**CELE_W09C5.8 (Cytochrome c oxidase subunit 4), Caenorhabditis elegans**

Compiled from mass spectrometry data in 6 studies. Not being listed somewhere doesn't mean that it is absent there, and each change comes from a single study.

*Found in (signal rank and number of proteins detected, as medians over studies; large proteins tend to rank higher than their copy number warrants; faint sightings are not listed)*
- whole body	#530 of 5100 (3 studies, 340 to 880)
- larva	#610 of 3300 (1 study)
- dauer larva	#620 of 3100 (1 study)
- germline	#450 of 720 (1 study)
- young adult	#2800 of 5400 (1 study)

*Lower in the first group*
- whole adult C. elegans worms; day 5 vs day 1 of adulthood, wild type: 1.8x (n=4)